== GEMIN8, Gem-associated protein 8 in Homo sapiens ==

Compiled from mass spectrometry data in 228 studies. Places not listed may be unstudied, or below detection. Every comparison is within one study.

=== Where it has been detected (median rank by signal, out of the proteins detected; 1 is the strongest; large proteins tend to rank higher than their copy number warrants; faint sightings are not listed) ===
VL-17A cells; no. 1100 of 6100 (1 study)
Flp-In 293 cells; no. 1400 of 7700 (1 study)
HEK293 Flp-In cells; no. 1800 of 8400 (1 study)
lymphoma cell lines; no. 2600 of 9100 (1 study)
EBC-1 cells; no. 2800 of 7100 (1 study)
prostate cancer cells; no. 3400 of 9600 (1 study)
PANC-1 cells; no. 3100 of 8200 (2 studies, 2500 to 3800)
HepG2 cells; no. 3200 of 8400 (4 studies, 2300 to 4100)
T-REx-293 cells; no. 3400 of 8900 (1 study)
RPMI-8226 cells; no. 2900 of 6200 (2 studies, 2700 to 3100)
iPSC-derived cardiomyocyte differentiation culture; no. 2500 of 4400 (1 study)
KM12 cells; no. 3100 of 6700 (1 study)
colon organoids; no. 3300 of 7500 (1 study)
iPSC-derived macrophages; no. 3700 of 9100 (1 study)
Huh7 cells (Homo sapiens with Severe acute respiratory syndrome coronavirus 2); no. 2500 of 4200 (1 study)
Flp-In T-REx 293 cells; no. 3600 of 8300 (1 study)
Jurkat cells; no. 3500 of 7500 (5 studies, 3200 to 5400)
A431 cells; no. 3600 of 8000 (2 studies, 3100 to 4000)
HT-1080 cells; no. 3800 of 8900 (1 study)
colorectal cancer organoids; no. 3200 of 6400 (1 study)
HAP1 cells; no. 3700 of 8100 (4 studies, 3300 to 5500)
SiHa cells (Homo sapiens with Human papillomavirus type 16); no. 2600 of 3900 (1 study)
neurons; no. 3200 of 5800 (1 study)
Ramos cells; no. 3400 of 6800 (1 study)
cancer cell lines; no. 3500 of 6900 (2 studies)
double-positive cells; no. 3200 of 5800 (1 study)
T-ALL cells; no. 3700 of 7500 (1 study)
SH-SY5Y cells; no. 3900 of 8400 (9 studies, middle half 3500 to 4300)
mesenchymal stem cells; no. 3700 of 7500 (1 study)
Huh7 cells; no. 4100 of 9000 (4 studies, 2200 to 6700)
HEK293T cells; no. 3500 of 6400 (15 studies, middle half 2900 to 4400)
cholangiocytes; no. 3800 of 7500 (1 study)
pluripotent stem cells; no. 3300 of 5600 (1 study)
A549 cells (Homo sapiens with Severe acute respiratory syndrome coronavirus 2); no. 3000 of 4500 (1 study)
trophectoderm-like cells; no. 4200 of 8600 (1 study)
MelJuSo cells; no. 3700 of 6700 (1 study)
Merkel cell carcinoma xenograft tumor (Homo sapiens with Mus musculus); no. 4700 of 11000 (1 study)
PC-3 cells; no. 4000 of 7600 (3 studies, 3500 to 5200)
SUM159PT cells; no. 3800 of 6800 (2 studies, 3200 to 4300)
fibroblasts; no. 3800 of 6800 (1 study)
LNCaP cells; no. 3700 of 6600 (3 studies, 3200 to 4500)
GSC456 glioblastoma stem cells; no. 3900 of 7000 (1 study)
U2OS cells; no. 4200 of 8000 (2 studies, 3800 to 4600)
neural progenitor cells; no. 3700 of 6500 (2 studies, 3400 to 4100)
SEM cells; no. 4200 of 8100 (1 study)
fibroblasts (Homo sapiens with Human betaherpesvirus 5); no. 3900 of 6900 (1 study)
KCNR cells; no. 4400 of 8700 (1 study)
PL-21 cells; no. 3500 of 5700 (1 study)
renal proximal tubular epithelial cells; no. 3700 of 6400 (1 study)
colon goblet cells; no. 3900 of 6800 (1 study)
mobilized peripheral blood CD34+ cells; no. 4300 of 8300 (1 study)
NT2-D1 cells; no. 3400 of 5000 (1 study)
Huh7 cells (Homo sapiens with SARS coronavirus); no. 3800 of 6500 (1 study)
VCaP cells; no. 4000 of 7100 (1 study)
cancer-associated fibroblasts; no. 3800 of 6400 (1 study)
MCF-7 cells; no. 4200 of 7600 (8 studies, middle half 3700 to 5000)
TIG-3 cells; no. 3900 of 6700 (1 study)
HT-29 cells; no. 4700 of 9400 (2 studies, 4400 to 4900)
A375 cells; no. 4100 of 7100 (6 studies, 3500 to 5000)
OCI-AML2 cells; no. 3500 of 5200 (2 studies, 3100 to 4000)
SIG-M5 cells; no. 3700 of 5800 (1 study)
MOLT-4 cells; no. 3600 of 5600 (2 studies, 3400 to 3900)
HEK293 cells; no. 4200 of 7300 (19 studies, middle half 3600 to 4400)
fibroblasts (Homo sapiens with human cytomegalovirus); no. 4000 of 6600 (1 study)
RS4;11 cells; no. 3700 of 5800 (1 study)
MV4-11 cells; no. 4200 of 7400 (3 studies, 2600 to 4500)
telencephalic organoids; no. 3800 of 5900 (1 study)
HCT116 cells; no. 4500 of 8500 (6 studies, 3600 to 6500)
HFFF2 cells (Homo sapiens with Human betaherpesvirus 5); no. 4100 of 6800 (1 study)
differentiated neural progenitor cells; no. 3800 of 5900 (1 study)
A549 cells (Homo sapiens with Simian adenovirus Y25 with Severe acute respiratory syndrome coronavirus 2); no. 4000 of 6400 (1 study)
NCI-H2030 cells; no. 4400 of 7900 (1 study)
K562 cells; no. 4300 of 7500 (9 studies, middle half 3600 to 4900)
A549 cells; no. 4400 of 8000 (6 studies, 1300 to 6100)
KG-1 cells; no. 3900 of 6000 (1 study)
U937 cells; no. 3700 of 5400 (4 studies, 3000 to 4500)
embryonic stem cells; no. 4700 of 9000 (3 studies, 4500 to 5800)
Hs 578T cells; no. 3700 of 5500 (1 study)
iPSC-derived cardiomyocytes; no. 5300 of 11000 (1 study)
DAOY cells; no. 4200 of 7000 (1 study)
THP-1 cells; no. 4000 of 6200 (1 study)
induced pluripotent stem cells; no. 4500 of 7800 (6 studies, 3000 to 5000)
A375R cells; no. 3900 of 5600 (1 study)
SW1463 cells; no. 4800 of 8600 (1 study)
1BR3-hTERT cells; no. 4400 of 7400 (1 study)
dermal fibroblasts; no. 4000 of 5900 (1 study)
jejunal enteroids; no. 4300 of 6700 (1 study)
DLD-1 cells; no. 5100 of 9300 (2 studies, 4800 to 5300)
MAST109 cells; no. 4900 of 8700 (1 study)
PLB-985 cells; no. 4000 of 5900 (1 study)
NCI-H1975 cells; no. 4700 of 7900 (1 study)
AML cells; no. 4300 of 6600 (1 study)
GAMG cells; no. 4300 of 6600 (1 study)
T47D cells; no. 4100 of 5900 (1 study)
Mast97 cells; no. 5000 of 8700 (1 study)
K029A cells; no. 4400 of 6600 (1 study)
HUVEC; no. 4700 of 7700 (2 studies, 3500 to 5900)
MM.1S cells; no. 4500 of 6800 (3 studies, 3200 to 5200)
NB4 cells; no. 4200 of 6000 (1 study)
SaOS-2 cells; no. 4500 of 7000 (1 study)
Calu-3 cells (Homo sapiens with Severe acute respiratory syndrome coronavirus 2); no. 4700 of 7500 (2 studies)
ARPE-19 cells; no. 5000 of 8300 (1 study)
HFFF2 cells; no. 4500 of 6700 (1 study)
NCI-H660 cells; no. 5400 of 9500 (1 study)
RKO cells; no. 4800 of 7300 (3 studies, 4500 to 4800)
leukemic stem/progenitor cells; no. 5000 of 7800 (1 study)
SW620 cells; no. 4800 of 7200 (2 studies, 4400 to 5100)
SK-N-BE(2) cells; no. 4900 of 7600 (1 study)
umbilical vein endothelial cells; no. 4600 of 6700 (1 study)
MEG-01 cells; no. 4800 of 7400 (1 study)
NALM-6 cells; no. 5100 of 8100 (1 study)
NCI-H1568 cells; no. 4800 of 7200 (1 study)
IMR-90 cells; no. 4900 of 7500 (1 study)
MDA-MB-231 cells; no. 5500 of 9400 (3 studies, 5000 to 5700)
PSN1 cells; no. 5400 of 8900 (1 study)
melanoma cells; no. 5000 of 7400 (1 study)
SK-MEL-2 cells; no. 5200 of 8000 (1 study)
NCI-H929 cells; no. 5400 of 8500 (1 study)
MIA PaCa-2 cells; no. 4800 of 7000 (3 studies, 4700 to 5500)
A2780 cells; no. 5100 of 7600 (2 studies, 4700 to 5400)
OCI-Ly1 cells; no. 5200 of 7900 (1 study)
HFFF-TERT fibroblasts (Homo sapiens with Human betaherpesvirus 5); no. 5200 of 7800 (1 study)
BE(2)-C cells; no. 5100 of 7400 (1 study)
renal proximal tubular epithelial cells (Homo sapiens with BK polyomavirus); no. 5100 of 7500 (1 study)
RC-K8 cells; no. 5200 of 7800 (1 study)
SW480 cells; no. 5400 of 8500 (3 studies, 4400 to 6000)
HMy2.C1R cells; no. 5200 of 7700 (1 study)
KBM-7 cells; no. 5200 of 7500 (1 study)
A-498 cells; no. 5100 of 7400 (1 study)
urothelial cells; no. 5200 of 7500 (1 study)
Caco-2 cells (Homo sapiens with Severe acute respiratory syndrome coronavirus 2); no. 5200 of 7400 (1 study)
head and neck squamous cell carcinoma tumor; no. 5800 of 9200 (1 study)
iPSC-derived astrocytes (Homo sapiens with JC polyomavirus); no. 5200 of 7600 (1 study)
SK-MEL-147 cells; no. 5400 of 8000 (1 study)
JJN-3 cells; no. 5600 of 8400 (1 study)
LP-1 cells; no. 5500 of 8100 (1 study)
SNU-C5 cells; no. 5500 of 8000 (1 study)
SNU-C5 cells (Homo sapiens with Escherichia coli); no. 5900 of 9100 (1 study)
LPS141 cells; no. 5700 of 8200 (1 study)
iPSC-derived neural cells; no. 5700 of 8300 (1 study)
foreskin fibroblasts; no. 6000 of 9000 (1 study)
cultured cancer cells; no. 5800 of 8300 (1 study)
lung endothelial cells; no. 5900 of 8500 (1 study)
embryoid bodies; no. 6000 of 9000 (1 study)
brain endothelial cells; no. 5900 of 8500 (1 study)
lentoid bodies; no. 6000 of 8700 (1 study)
LS180 cells; no. 7300 of 11000 (1 study)
MDA-MB-468 cells; no. 7400 of 11000 (1 study)
SK-MEL-28 cells; no. 7400 of 11000 (1 study)

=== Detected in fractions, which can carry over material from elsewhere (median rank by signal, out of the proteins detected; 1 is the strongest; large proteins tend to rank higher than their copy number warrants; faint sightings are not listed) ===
HEK293T cells, microsomes; no. 470 of 5600 (1 study)

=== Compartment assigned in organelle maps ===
high-density nucleosol, including ribosome; HCC827 cells, MCF7 cells, U251 cells
nucleus; NCI-H1975 cells, NCI-H2009 cells, NCI-H727 cells

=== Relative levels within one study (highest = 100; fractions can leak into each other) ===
Jurkat cells 100, A431 cells 83, NCI-H2030 cells 63, NCI-H1975 cells 54, down to BLM cells 26
fractions of neural stem cells: cytosol 100, whole 78, nucleus 33
fractions of HEK293T cells: microsomes 100, whole 27, REEP5-positive ER membrane vesicles 21
fractions of HEK293T cells: microsomes 100, SEC61b-positive ER membrane vesicles 25, whole 21

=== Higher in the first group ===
primary B cells isolated from human peripheral blood and cultured | EBV infection (2 days) vs uninfected | 2.2x (n=3)
primary B cells isolated from human peripheral blood and cultured | EBV infection (4 days) vs uninfected | 1.6x (n=3)
patient-derived GNS166 glioma stem cells cultured as adherent neural stem cell cultures | 5 µM FRB56 vs untreated | 1.6x (n=4)
human HEK293T cells | chronic heat stress 39 °C for 1 day vs 37 °C, Hsp90α knockout | 1.6x (n=3)
human HEK293T cells | chronic heat stress 39 °C for 4 days vs 37 °C, Hsp90α knockout | 2.1x (n=3)
human HEK293T cells | chronic heat stress 39 °C for 4 days vs 37 °C, Hsp90β knockout | 1.5x (n=3)
proliferative early-passage human IMR90 lung fibroblasts | Inflachromene (5 days) vs untreated | 2.1x (n=3)
human induced pluripotent stem cells 201B7 vs human dermal fibroblasts HDF1388 in culture | iPSC 201B7 vs parental dermal fibroblasts | 5.7x (n=3)
human MDA-MB-231 triple-negative breast cancer cells | radioresistant vs parental (radiosensitive) | 1.9x (n=3)
in vitro differentiated human SGBS adipocytes | rosiglitazone vs DMSO (8 days) | 2x (n=3)
in vitro differentiated human SGBS adipocytes | 10 µM TCBPA vs DMSO (8 days) | 1.7x (n=4)

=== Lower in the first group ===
human ASC/TERT1 adipose-derived mesenchymal stem cells carrying an empty vector | osteogenic induction for 14 days vs growth medium (day 0), mock control cells | 1.5x (n=3)
human CHLA-10 Ewing sarcoma cells with doxycycline-inducible EWSR1-FLI1 shRNA | doxycycline-induced EWSR1-FLI1 knockdown vs untreated | 1.5x (n=3)
10-week cortical organoids differentiated from human induced pluripotent stem cells vs human induced pluripotent stem cells (UCLiOO017-A-1 line) | cortical organoids (IDMA medium) vs undifferentiated iPSCs | quantified only in iPSC (n=3)
embryoid bodies differentiated from human HS980 embryonic stem cells vs human HS980 embryonic stem cells | embryoid body differentiation vs undifferentiated stem cells | 1.4x (n=3)
human HCC827 lung adenocarcinoma cells | gefitinib-resistant HCC827/GR vs parental HCC827 | 1.7x (n=3)
human HEK293 cells grown on galactose medium | HA-tagged Orf9b expression vs mock, in wild-type cells | quantified only in WT mock (n=4)
human HEK293T cells | MG132 vs DMSO in cysteine-free medium | 1.5x (n=4)
human HMC3 microglial cells | Torin2 (24 h) vs DMSO | 2.5x (n=3)
induced hepatocytes differentiated from human iPSCs in culture vs human induced pluripotent stem cells | induced hepatocytes vs iPSCs, both control | quantified only in iPSC control (n=5)
H9 human embryonic stem cells differentiating into induced neurons by NGN2 induction | day 4 vs day 0 of neuronal differentiation | 1.5x (n=2)
H9 human embryonic stem cells differentiating into induced neurons by NGN2 induction | day 6 vs day 0 of neuronal differentiation | 1.7x (n=2)
H9 human embryonic stem cells differentiating into induced neurons by NGN2 induction | day 8 vs day 0 of neuronal differentiation | 1.8x (n=2)
H9 human embryonic stem cells differentiating into induced neurons by NGN2 induction | day 10 vs day 0 of neuronal differentiation | 2x (n=2)
H9 human embryonic stem cells differentiating into induced neurons by NGN2 induction | day 12 vs day 0 of neuronal differentiation | 1.8x (n=2)
human iPSC-derived cardiomyocytes | day 60 vs day 5 of maturation, wild type | quantified only in WT day 5 (n=3)
human induced pluripotent stem cells differentiated into keratinocytes in culture | day 17 of differentiation vs day 0 | 2.9x (n=5)
human KOLF2.1J iPSCs differentiated into neurons in culture | day 7 of neuronal differentiation vs undifferentiated iPSCs | 4.1x (n=5)
human KOLF2.1J iPSCs differentiated into neurons in culture | day 14 of neuronal differentiation vs undifferentiated iPSCs | 7.8x (n=5)
human KOLF2.1J iPSCs differentiated into neurons in culture | day 21 of neuronal differentiation vs undifferentiated iPSCs | 12x (n=5)
human Ff-I01 iPSCs differentiated into hepatocyte-like cells in 2D culture | day 11 of differentiation vs day 0 iPSCs | 1.6x (n=3)
human Ff-I01 iPSCs differentiated into hepatocyte-like cells in 2D culture | day 13 of differentiation vs day 0 iPSCs | 1.8x (n=3)
human Ff-I01 iPSCs differentiated into hepatocyte-like cells in 2D culture | day 17 of differentiation vs day 0 iPSCs | 2.2x (n=2)
human Ff-I01 iPSCs differentiated into hepatocyte-like cells in 2D culture | day 21 of differentiation vs day 0 iPSCs | 1.8x (n=3)
human jejunal enteroids derived from adult stem cells | apical-out suspension culture vs Matrigel culture, both in differentiation medium for 6 days | quantified only in Matrigel enteroids (n=4)
human MCF-7 breast cancer cells FACS-sorted from 3D spheroids | co-culture with neural progenitor cells vs spheroids alone | 1.8x (n=4)
human MM.1S multiple myeloma cells | E14 (1 µM, 18 h) vs DMSO | 1.7x (n=4)
human PC3 prostate cancer cells vs human RWPE-1 benign prostate epithelial cells | PC3 prostate cancer cells vs benign RWPE-1 cells, both in MEM | 1.6x (n=3)
human ReNcell neural stem cells differentiated into neurons | day 8 vs day 0 of neuronal induction, 3D culture | 1.5x (n=2)
human ReNcell neural stem cells differentiated into neurons | day 18 vs day 0 of neuronal induction, 3D culture | 1.7x (n=2)
human U251 glioblastoma cells under continuous temozolomide treatment | temozolomide for 3 days vs untreated | 1.6x (n=5)
human U251 glioblastoma cells under continuous temozolomide treatment | temozolomide for 6 days vs untreated | 1.8x (n=5)
human U251 glioblastoma cells under continuous temozolomide treatment | temozolomide for 10 days vs untreated | 1.5x (n=5)
human U937 promonocytic cells | DON plus prostratin vs untreated | 1.3x (n=3)

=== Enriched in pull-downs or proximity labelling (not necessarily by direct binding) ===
streptavidin pull-downs of BN2-labeled proteins from human cells with doxycycline-inducible APEX2-ILK | APEX2-ILK induced vs not induced | 2.3x (n=3)
anti-FLAG pull-downs from human HCT116 colon cancer cells | FLAG-BAD pull-down vs empty vector pull-down | 4.9x (n=6)
streptavidin pull-downs of APEX2-labelled proteins from human HEK293 cells expressing APEX2-fused constructs | wild-type TTP-APEX2 pull-down vs GFP-APEX2 pull-down | 2.4x (n=3)
Strep pull-downs from human HEK Flp-In T-REx cells expressing MIA40-Strep vs Strep pull-downs from human HEK Flp-In T-REx cells expressing no bait (mock) | MIA40-Strep pull-down vs mock control pull-down | quantified only in MIA40-Strep (n=8)
Virotrap anti-FLAG pull-downs of particles from human HEK293T cells | full-length NTR protein bait vs eDHFR control bait | 2.2x (n=3)
streptavidin pull-downs of biotinylated proteins from human HEK293T cells expressing BirA fusions | BirA-SMN vs BirA alone | quantified only in BirA-SMN (n=3)
streptavidin pull-downs of biotinylated proteins from human HEK293T cells expressing BirA fusions | BirA-SMN Y109C vs BirA alone | quantified only in BirA-SMN Y109C (n=3)
streptavidin pull-downs of APEX2-labelled proteins from doxycycline-induced human HEK293T cells expressing APEX2 fusion constructs | wild-type TTP-APEX2 pull-down vs GFP-APEX2 control | 3x (n=3)
anti-FLAG pull-downs from human HKE3 colon cancer cells | FLAG-BAD pull-down vs empty vector pull-down | 8x (n=6)
anti-FLAG pull-downs from human Huh7 cells expressing FLAG-tagged dengue virus envelope protein | E273T envelope pull-down vs control pull-down | 8.4x (n=3)
streptavidin bead pull-downs from lysate of human INA-6 myeloma cells | probe BG135 pull-down vs control beads | 8.2x (n=3)
streptavidin pull-downs from human cells with doxycycline-induced NRAS Q61R expression after 14 days of senescence induction | 673A-MA probe pull-down vs DMSO no-probe control | 8.7x (n=4)
anti-ARID1A co-immunoprecipitations from human UROtsa urothelial cells | ARID1A antibody pull-down vs IgG control | quantified only in ARID1A IP (n=3)

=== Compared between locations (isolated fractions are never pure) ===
human HEK293T cells expressing cleavable epitope-tagged REEP5 | microsomes vs cell lysate | 3.4x higher (n=3)
human HEK293T cells expressing cleavable epitope-tagged SEC61b | microsomes vs cell lysate | 4.1x higher (n=3)
human neural stem cells | nucleus vs whole cell input | 2.2x lower (n=4)
human neural stem cells | nucleus vs cytosol | 2.9x lower (n=4)
Homo sapiens | PC3 vs 22RV1 cells, both vehicle controls in full medium | 2.6x lower (n=2)

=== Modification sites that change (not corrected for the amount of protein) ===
S117 phosphorylation (Q9NWZ8): human PANC-1 pancreatic carcinoma cells | vvDD-IL2 vaccinia virus infection vs mock | 1.4x lower (n=4)
S185 phosphorylation (Q9NWZ8): human retinal pigment epithelial cells | USP7 inhibitor (2 h) vs untreated | 2.1x higher (n=3)
S185 phosphorylation (Q9NWZ8): human retinal pigment epithelial cells | USP7 inhibitor (4 h) vs untreated | 2.1x higher (n=2)
S185 phosphorylation (Q9NWZ8): human retinal pigment epithelial cells | okadaic acid vs untreated | 1.5x higher (n=3)
Y179 phosphorylation (Q9NWZ8): human BL-2 Burkitt lymphoma cells | 30 min anti-IgM stimulation vs unstimulated, both with DMSO solvent | 1.5x higher (n=2)
Y179 phosphotyrosine (Q9NWZ8): human TMD8 lymphoma cells expressing BTK | BTK L528W vs wild-type BTK, both DMSO-treated | 1.4x higher (n=2)
Y179 phosphotyrosine (Q9NWZ8): human TMD8 lymphoma cells expressing BTK | pirtobrutinib vs DMSO in BTK L528W cells | 1.9x lower (n=3)